**FAM162A – Family with sequence similarity 162 member A in Sus scrofa [A0A8D0PQ51]**

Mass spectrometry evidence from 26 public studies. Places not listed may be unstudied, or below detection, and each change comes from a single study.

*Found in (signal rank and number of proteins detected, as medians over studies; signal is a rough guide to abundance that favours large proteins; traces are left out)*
heart; rank 210 of 2400 (1 study)
right ventricle; rank 350 of 5000 (1 study)
left ventricle; rank 400 of 5000 (1 study)
right atrium; rank 420 of 5200 (1 study)
left atrium; rank 430 of 5200 (1 study)
anterior pituitary cells; rank 520 of 6400 (1 study)
heart left ventricle; rank 440 of 2400 (2 studies, 370 to 500)
pancreatic ductal organoids; rank 930 of 8300 (1 study)
heart; rank 410 of 1400 (1 study)
stomach pylorus; rank 660 of 3000 (1 study)
liver; rank 910 of 5600 (1 study)
duodenum; rank 830 of 3500 (1 study)
sperm; rank 670 of 1700 (1 study)
jejunum; rank 980 of 3500 (1 study)
granulosa cells; rank 1100 of 3700 (2 studies, 1000 to 1200)
skeletal muscle; rank 1000 of 3000 (1 study)
longissimus dorsi muscle; rank 1400 of 5100 (1 study)
skeletal muscle; rank 540 of 780 (1 study)
proximal colon; rank 1200 of 3500 (1 study)
distal colon; rank 1200 of 3200 (1 study)
caudate nucleus; rank 1500 of 5100 (1 study)
sperm; rank 840 of 1500 (2 studies, 760 to 920)
cecum; rank 1300 of 3500 (1 study)
cerebral cortex; rank 1500 of 4600 (1 study)
fermented sausage (Sus scrofa with Lactococcus lactis); rank 1100 of 1900 (1 study)
pituitary gland; rank 2100 of 6400 (1 study)
endometrium; rank 2000 of 5100 (1 study)
kidney; rank 1600 of 3300 (1 study)
lung; rank 2200 of 6100 (1 study)
lung; rank 2600 of 4600 (1 study)
pancreas; rank 3300 of 6500 (2 studies, 3100 to 3600)